# Salmo salar Far upstream element-binding protein 1 isoform X1 (fubp1)

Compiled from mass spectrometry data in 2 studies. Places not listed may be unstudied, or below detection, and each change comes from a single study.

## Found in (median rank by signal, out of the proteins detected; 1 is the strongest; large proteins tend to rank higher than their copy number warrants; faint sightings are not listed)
* cerebellum — rank 620 of 9300 (1 study)
* telencephalon — rank 1200 of 9700 (1 study)
* skin mucus — rank 430 of 860 (1 study)
* pituitary gland — rank 1500 of 9400 (1 study)
* optic tectum — rank 1800 of 9400 (1 study)
* medulla oblongata — rank 4300 of 9100 (1 study)